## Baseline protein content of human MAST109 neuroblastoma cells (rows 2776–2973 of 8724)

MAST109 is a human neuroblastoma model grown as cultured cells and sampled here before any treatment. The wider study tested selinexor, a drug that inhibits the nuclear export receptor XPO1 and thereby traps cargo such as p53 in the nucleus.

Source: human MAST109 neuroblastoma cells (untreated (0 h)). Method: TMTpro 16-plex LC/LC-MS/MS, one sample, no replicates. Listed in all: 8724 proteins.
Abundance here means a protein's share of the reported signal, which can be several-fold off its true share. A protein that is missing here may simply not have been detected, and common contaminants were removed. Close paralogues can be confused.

2776. PDK1 [Pyruvate dehydrogenase (acetyl-transferring)] kinase isozyme 1, mitochondrial [Q15118]; 44 ppm
2777. ZZEF1 Zinc finger ZZ-type and EF-hand domain-containing protein 1 [O43149]; 44 ppm
2778. HINT2 Adenosine 5'-monophosphoramidase HINT2 [Q9BX68]; 44 ppm
2779. GUF1 Translation factor GUF1, mitochondrial [Q8N442]; 44 ppm
2780. COPS7A COP9 signalosome complex subunit 7a [Q9UBW8]; 44 ppm
2781. TMX2 Thioredoxin-related transmembrane protein 2 [Q9Y320]; 44 ppm
2782. PRIM2 DNA primase large subunit [P49643]; 44 ppm
2783. NUP160 Nuclear pore complex protein Nup160 [Q12769]; 44 ppm
2784. DIS3L2 DIS3-like exonuclease 2 [Q8IYB7]; 44 ppm
2785. RABL6 Rab-like protein 6 [Q3YEC7]; 44 ppm
2786. POLD3 DNA polymerase delta subunit 3 [Q15054]; 44 ppm
2787. RNPEP Aminopeptidase B [Q9H4A4]; 44 ppm
2788. NIP7 60S ribosome subunit biogenesis protein NIP7 homolog [Q9Y221]; 44 ppm
2789. SCG3 Secretogranin-3 [Q8WXD2]; 44 ppm
2790. NUDT1 Oxidized purine nucleoside triphosphate hydrolase [P36639]; 44 ppm
2791. WDR81 WD repeat-containing protein 81 [Q562E7]; 44 ppm
2792. TAOK2 Serine/threonine-protein kinase TAO2 [Q9UL54]; 44 ppm
2793. E9PSI1 Transmembrane 9 superfamily member; 44 ppm
2794. TYMS Thymidylate synthase [P04818]; 44 ppm
2795. SH3BGRL2 SH3 domain-binding glutamic acid-rich-like protein 2 [Q9UJC5]; 44 ppm
2796. TELO2 Telomere length regulation protein TEL2 homolog [Q9Y4R8]; 44 ppm
2797. THYN1 Thymocyte nuclear protein 1 [Q9P016]; 44 ppm
2798. TMEM230 Transmembrane protein 230 [Q96A57]; 44 ppm
2799. SRFBP1 Serum response factor-binding protein 1 [Q8NEF9]; 43 ppm
2800. DCUN1D1 DCN1-like protein 1 [Q96GG9]; 43 ppm
2801. PSMD10 26S proteasome non-ATPase regulatory subunit 10 [O75832]; 43 ppm
2802. SBF1 Myotubularin-related protein 5 [O95248]; 43 ppm
2803. AP3D1 AP-3 complex subunit delta-1 [O14617]; 43 ppm
2804. MED17 Mediator of RNA polymerase II transcription subunit 17 [Q9NVC6]; 43 ppm
2805. VPS51 Vacuolar protein sorting-associated protein 51 homolog [Q9UID3]; 43 ppm
2806. RRP7A Ribosomal RNA-processing protein 7 homolog A [Q9Y3A4]; 43 ppm
2807. CBX2 Chromobox protein homolog 2 [Q14781]; 43 ppm
2808. PRCC Proline-rich protein PRCC [Q92733]; 43 ppm
2809. GMNN Geminin [O75496]; 43 ppm
2810. MEX3A RNA-binding protein MEX3A [A1L020]; 43 ppm
2811. SMARCAD1 SWI/SNF-related matrix-associated actin-dependent regulator of chromatin subfamily A containing DEAD/H box 1 [Q9H4L7]; 43 ppm
2812. UBE2K Ubiquitin-conjugating enzyme E2 K [P61086]; 43 ppm
2813. CDS2 Phosphatidate cytidylyltransferase 2 [O95674]; 43 ppm
2814. SNX4 Sorting nexin-4 [O95219]; 43 ppm
2815. HPF1 Histone PARylation factor 1 [Q9NWY4]; 43 ppm
2816. PEA15 Astrocytic phosphoprotein PEA-15 [Q15121]; 43 ppm
2817. PHF14 PHD finger protein 14 [O94880]; 43 ppm
2818. POGLUT3 Protein O-glucosyltransferase 3 [Q7Z4H8]; 43 ppm
2819. PRR12 Proline-rich protein 12 [Q9ULL5]; 43 ppm
2820. SRCAP Helicase SRCAP [Q6ZRS2]; 43 ppm
2821. BRD3 Bromodomain-containing protein 3 [Q15059]; 43 ppm
2822. SHANK2 SH3 and multiple ankyrin repeat domains protein 2 [Q9UPX8]; 43 ppm
2823. EPB41L5 Band 4.1-like protein 5 [Q9HCM4]; 43 ppm
2824. TENM2 Teneurin-2 [Q9NT68]; 43 ppm
2825. PRSS12 Neurotrypsin [P56730]; 43 ppm
2826. ERAL1 GTPase Era, mitochondrial [O75616]; 43 ppm
2827. QRICH1 Transcriptional regulator QRICH1 [Q2TAL8]; 43 ppm
2828. BRK1 Protein BRICK1 [Q8WUW1]; 43 ppm
2829. KIF18A Kinesin-like protein KIF18A [Q8NI77]; 43 ppm
2830. SNX3 Sorting nexin-3 [O60493]; 43 ppm
2831. COMMD5 COMM domain-containing protein 5 [Q9GZQ3]; 43 ppm
2832. TATDN1 Deoxyribonuclease TATDN1 [Q6P1N9]; 43 ppm
2833. PPP2R2B Serine/threonine-protein phosphatase 2A 55 kDa regulatory subunit B beta isoform [Q00005]; 43 ppm
2834. ACO1 Cytoplasmic aconitate hydratase [P21399]; 43 ppm
2835. ATP2B3 Plasma membrane calcium-transporting ATPase 3 [Q16720]; 43 ppm
2836. ZCCHC3 Zinc finger CCHC domain-containing protein 3 [Q9NUD5]; 43 ppm
2837. ATP11A Phospholipid-transporting ATPase IH [P98196]; 43 ppm
2838. PTK6 Protein-tyrosine kinase 6 [Q13882]; 43 ppm
2839. MTOR Serine/threonine-protein kinase mTOR [P42345]; 43 ppm
2840. CHMP4A Charged multivesicular body protein 4a [Q9BY43]; 43 ppm
2841. DNAJC12 DnaJ homolog subfamily C member 12 [Q9UKB3]; 43 ppm
2842. EDF1 Endothelial differentiation-related factor 1 [O60869]; 43 ppm
2843. PFKP ATP-dependent 6-phosphofructokinase, platelet type [Q01813]; 43 ppm
2844. SRP9 Signal recognition particle 9 kDa protein [P49458]; 43 ppm
2845. SNRPC U1 small nuclear ribonucleoprotein C [P09234]; 43 ppm
2846. TIMP2 Metalloproteinase inhibitor 2 [P16035]; 43 ppm
2847. ANXA11 Annexin A11 [P50995]; 43 ppm
2848. ATP5ME ATP synthase F(0) complex subunit e, mitochondrial [P56385]; 43 ppm
2849. MYT1 Myelin transcription factor 1 [Q01538]; 42 ppm
2850. AGPAT3 1-acyl-sn-glycerol-3-phosphate acyltransferase gamma [Q9NRZ7]; 42 ppm
2851. PHLDB1 Pleckstrin homology-like domain family B member 1 [Q86UU1]; 42 ppm
2852. SEH1L Nucleoporin SEH1 [Q96EE3]; 42 ppm
2853. PCYT2 Ethanolamine-phosphate cytidylyltransferase [Q99447]; 42 ppm
2854. TXLNA Alpha-taxilin [P40222]; 42 ppm
2855. USP47 Ubiquitin carboxyl-terminal hydrolase 47 [Q96K76]; 42 ppm
2856. SAP30 Histone deacetylase complex subunit SAP30 [O75446]; 42 ppm
2857. AGO2 Protein argonaute-2 [Q9UKV8]; 42 ppm
2858. IFT81 Intraflagellar transport protein 81 homolog [Q8WYA0]; 42 ppm
2859. GABPB1 GA-binding protein subunit beta-1 [Q06547]; 42 ppm
2860. ZMYND8 MYND-type zinc finger-containing chromatin reader ZMYND8 [Q9ULU4]; 42 ppm
2861. TBCD Tubulin-specific chaperone D [Q9BTW9]; 42 ppm
2862. PCYT1A Choline-phosphate cytidylyltransferase A [P49585]; 42 ppm
2863. AFF4 AF4/FMR2 family member 4 [Q9UHB7]; 42 ppm
2864. YTHDF1 YTH domain-containing family protein 1 [Q9BYJ9]; 42 ppm
2865. SEC62 Translocation protein SEC62 [Q99442]; 42 ppm
2866. STAC_36421874_489aa; 42 ppm
2867. SH3PXD2A SH3 and PX domain-containing protein 2A [Q5TCZ1]; 42 ppm
2868. SIRT2 NAD-dependent protein deacetylase sirtuin-2 [Q8IXJ6]; 42 ppm
2869. SUN1 SUN domain-containing protein 1 [A0A146IHP0]; 42 ppm
2870. UTP3 Something about silencing protein 10 [Q9NQZ2]; 42 ppm
2871. MBLAC2 Acyl-coenzyme A thioesterase MBLAC2 [Q68D91]; 42 ppm
2872. ANAPC7 Anaphase-promoting complex subunit 7 [Q9UJX3]; 42 ppm
2873. MON2 Protein MON2 homolog [Q7Z3U7]; 42 ppm
2874. PITRM1 Presequence protease, mitochondrial [Q5JRX3]; 42 ppm
2875. SCFD1 Sec1 family domain-containing protein 1 [Q8WVM8]; 42 ppm
2876. SYNRG Synergin gamma [Q9UMZ2]; 42 ppm
2877. CTSD Cathepsin D [P07339]; 42 ppm
2878. ATE1 Arginyl-tRNA--protein transferase 1 [O95260]; 42 ppm
2879. NIPSNAP1 Protein NipSnap homolog 1 [Q9BPW8]; 42 ppm
2880. DACH1 Dachshund homolog 1 [Q9UI36]; 42 ppm
2881. CYB5A Cytochrome b5 [P00167]; 42 ppm
2882. RRBP1 Ribosome-binding protein 1 [Q9P2E9]; 42 ppm
2883. LEMD2 LEM domain-containing protein 2 [Q8NC56]; 42 ppm
2884. CHD7 Chromodomain-helicase-DNA-binding protein 7 [Q9P2D1]; 42 ppm
2885. BICD2 Protein bicaudal D homolog 2 [Q8TD16]; 42 ppm
2886. PPFIA3 Liprin-alpha-3 [O75145]; 42 ppm
2887. RHOT2 Mitochondrial Rho GTPase 2 [Q8IXI1]; 42 ppm
2888. NPAT Protein NPAT [Q14207]; 42 ppm
2889. CCNK Cyclin-K [O75909]; 42 ppm
2890. SMARCD1 SWI/SNF-related matrix-associated actin-dependent regulator of chromatin subfamily D member 1 [Q96GM5]; 42 ppm
2891. DGLUCY D-glutamate cyclase, mitochondrial [Q7Z3D6]; 42 ppm
2892. RAB3GAP1 Rab3 GTPase-activating protein catalytic subunit [Q15042]; 42 ppm
2893. SIR2 Silent information regulator 2 [A7VJH3]; 41 ppm
2894. SMARCB1 SWI/SNF-related matrix-associated actin-dependent regulator of chromatin subfamily B member 1 [Q12824]; 41 ppm
2895. A0A1W2PRB8 Cofactor required for Sp1 transcriptional activation subunit 6; 41 ppm
2896. PARP2 Poly [ADP-ribose] polymerase 2 [Q9UGN5]; 41 ppm
2897. E9PMD0 Uncharacterized protein; 41 ppm
2898. UBE3C Ubiquitin-protein ligase E3C [Q15386]; 41 ppm
2899. RNF113A E3 ubiquitin-protein ligase RNF113A [O15541]; 41 ppm
2900. MTMR2 Phosphatidylinositol-3,5-bisphosphate 3-phosphatase MTMR2 [Q13614]; 41 ppm
2901. CDKL5 Cyclin-dependent kinase-like 5 [O76039]; 41 ppm
2902. RP2 Protein XRP2 [O75695]; 41 ppm
2903. ANKRD17 Ankyrin repeat domain-containing protein 17 [O75179]; 41 ppm
2904. GSN Gelsolin [P06396]; 41 ppm
2905. GGCT Gamma-glutamylcyclotransferase [O75223]; 41 ppm
2906. NVL Nuclear valosin-containing protein-like [O15381]; 41 ppm
2907. OCRL Inositol polyphosphate 5-phosphatase OCRL [Q01968]; 41 ppm
2908. DKFZp434N1710 RING-type E3 ubiquitin transferase [Q9NT12]; 41 ppm
2909. MRPL17 Large ribosomal subunit protein bL17m [Q9NRX2]; 41 ppm
2910. A0A0B4J203 Receptor protein-tyrosine kinase; 41 ppm
2911. APEH Acylamino-acid-releasing enzyme [P13798]; 41 ppm
2912. TM9SF2 Transmembrane 9 superfamily member 2 [Q99805]; 41 ppm
2913. A0A142I7X2 NUP98/PHF23 fusion 2 protein; 41 ppm
2914. STAU2 Double-stranded RNA-binding protein Staufen homolog 2 [Q9NUL3]; 41 ppm
2915. ALDH6A1 Methylmalonate-semialdehyde/malonate-semialdehyde dehydrogenase [acylating], mitochondrial [Q02252]; 41 ppm
2916. RAP1GDS1 Rap1 GTPase-GDP dissociation stimulator 1 [P52306]; 41 ppm
2917. DLGAP5 Disks large-associated protein 5 [Q15398]; 41 ppm
2918. AKAP8 A-kinase anchor protein 8 [O43823]; 41 ppm
2919. DKFZp434N101 Phosphoinositide phospholipase C [Q9UFY1]; 41 ppm
2920. EP400 E1A-binding protein p400 [Q96L91]; 41 ppm
2921. GTF3C5 General transcription factor 3C polypeptide 5 [Q9Y5Q8]; 41 ppm
2922. CYC1 Cytochrome c1, heme protein, mitochondrial [P08574]; 41 ppm
2923. SPC24 Kinetochore protein Spc24 [Q8NBT2]; 41 ppm
2924. DTD1 D-aminoacyl-tRNA deacylase 1 [Q8TEA8]; 41 ppm
2925. CC2D1A Coiled-coil and C2 domain-containing protein 1A [Q6P1N0]; 41 ppm
2926. LLGL1 Lethal(2) giant larvae protein homolog 1 [Q15334]; 41 ppm
2927. PDCD10 Programmed cell death protein 10 [Q9BUL8]; 41 ppm
2928. GGT7 Glutathione hydrolase 7 [Q9UJ14]; 41 ppm
2929. TRIM41 E3 ubiquitin-protein ligase TRIM41 [Q8WV44]; 41 ppm
2930. NDUFB9 NADH dehydrogenase [ubiquinone] 1 beta subcomplex subunit 9 [Q9Y6M9]; 41 ppm
2931. NIPSNAP2 Protein NipSnap homolog 2 [O75323]; 41 ppm
2932. VPS52 Vacuolar protein sorting-associated protein 52 homolog [Q8N1B4]; 41 ppm
2933. ZNF830 Zinc finger protein 830 [Q96NB3]; 41 ppm
2934. SATB2 DNA-binding protein SATB2 [Q9UPW6]; 41 ppm
2935. RCOR3 REST corepressor 3 [Q9P2K3]; 41 ppm
2936. CWC15 Spliceosome-associated protein CWC15 homolog [Q9P013]; 41 ppm
2937. B4E1J8 cDNA FLJ56285, highly similar to ADP-ribosylation factor-like protein 8B; 41 ppm
2938. AK3 GTP:AMP phosphotransferase AK3, mitochondrial [Q9UIJ7]; 41 ppm
2939. PPM1L Protein phosphatase 1L [Q5SGD2]; 41 ppm
2940. UTP11 Probable U3 small nucleolar RNA-associated protein 11 [Q9Y3A2]; 41 ppm
2941. TBC1D13 TBC1 domain family member 13 [Q9NVG8]; 41 ppm
2942. AAGAB Alpha- and gamma-adaptin-binding protein p34 [Q6PD74]; 41 ppm
2943. PNO1 RNA-binding protein PNO1 [Q9NRX1]; 40 ppm
2944. NHERF1 Na(+)/H(+) exchange regulatory cofactor NHE-RF1 [O14745]; 40 ppm
2945. NR2F1 COUP transcription factor 1 [P10589]; 40 ppm
2946. OSBP Oxysterol-binding protein 1 [P22059]; 40 ppm
2947. CYFIP1 Cytoplasmic FMR1-interacting protein 1 [Q7L576]; 40 ppm
2948. NUP37 Nucleoporin Nup37 [Q8NFH4]; 40 ppm
2949. CEP350 Centrosome-associated protein 350 [Q5VT06]; 40 ppm
2950. STK26 Serine/threonine-protein kinase 26 [Q9P289]; 40 ppm
2951. GOLGA5 Golgin subfamily A member 5 [Q8TBA6]; 40 ppm
2952. RTL1 Retrotransposon-like protein 1 [A6NKG5]; 40 ppm
2953. BPNT1 3'(2'),5'-bisphosphate nucleotidase 1 [O95861]; 40 ppm
2954. SUPT4H1 Transcription elongation factor SPT4 [P63272]; 40 ppm
2955. B3KWV6 Cytoplasmic FMR1-interacting protein; 40 ppm
2956. SMG1 Serine/threonine-protein kinase SMG1 [Q96Q15]; 40 ppm
2957. ZNF595 Zinc finger protein 595 [Q8IYB9]; 40 ppm
2958. DENND5A DENN domain-containing protein 5A [Q6IQ26]; 40 ppm
2959. ZNF93 Zinc finger protein 93 [P35789]; 40 ppm
2960. PICK1 PRKCA-binding protein [Q9NRD5]; 40 ppm
2961. BRCC3 Lys-63-specific deubiquitinase BRCC36 [P46736]; 40 ppm
2962. ERC2 ERC protein 2 [O15083]; 40 ppm
2963. MAP4K5 Mitogen-activated protein kinase kinase kinase kinase 5 [Q9Y4K4]; 40 ppm
2964. PPP1R12B Protein phosphatase 1 regulatory subunit 12B [O60237]; 40 ppm
2965. MAP2K4 Dual specificity mitogen-activated protein kinase kinase 4 [P45985]; 40 ppm
2966. RBM28 RNA-binding protein 28 [Q9NW13]; 40 ppm
2967. NFU1 NFU1 iron-sulfur cluster scaffold homolog, mitochondrial [Q9UMS0]; 40 ppm
2968. NR2F2 COUP transcription factor 2 [P24468]; 40 ppm
2969. DDX31 ATP-dependent DNA helicase DDX31 [Q9H8H2]; 40 ppm
2970. RNMT mRNA cap guanine-N(7) methyltransferase [O43148]; 40 ppm
2971. REPS1 RalBP1-associated Eps domain-containing protein 1 [Q96D71]; 40 ppm
2972. MAB21L2 Protein mab-21-like 2 [Q9Y586]; 40 ppm
2973. MEPCE 7SK snRNA methylphosphate capping enzyme [Q7L2J0]; 40 ppm